Title: Sus scrofa TNPO3 – Transportin 3 [A0A287BR50]

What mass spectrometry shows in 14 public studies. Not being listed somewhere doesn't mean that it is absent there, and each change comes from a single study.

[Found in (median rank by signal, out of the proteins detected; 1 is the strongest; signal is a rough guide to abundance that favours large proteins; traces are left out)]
  pancreatic ductal organoids	no. 1000 of 8300 (1 study)
  liver	no. 1600 of 5600 (1 study)
  cecum	no. 1300 of 3500 (1 study)
  duodenum	no. 1400 of 3500 (1 study)
  jejunum	no. 1400 of 3500 (1 study)
  granulosa cells	no. 1600 of 3700 (2 studies, 1500 to 1600)
  proximal colon	no. 1500 of 3500 (1 study)
  ileum	no. 1600 of 3300 (1 study)
  IPEC-J2 cells (Sus scrofa with Salmonella enterica)	no. 1300 of 2100 (1 study)
  IPEC-J2 cells	no. 1300 of 2000 (1 study)
  peripheral blood mononuclear cells	no. 1700 of 2800 (1 study)
  caudate nucleus	no. 2300 of 5100 (1 study)
  anterior pituitary cells	no. 2600 of 6400 (1 study)
  pituitary gland	no. 2600 of 6400 (1 study)
  cerebral cortex	no. 2400 of 4600 (1 study)
  longissimus dorsi muscle	no. 2900 of 5100 (1 study)
  lung	no. 3300 of 6100 (1 study)
  pancreas	no. 3400 of 6500 (2 studies, 2200 to 4600)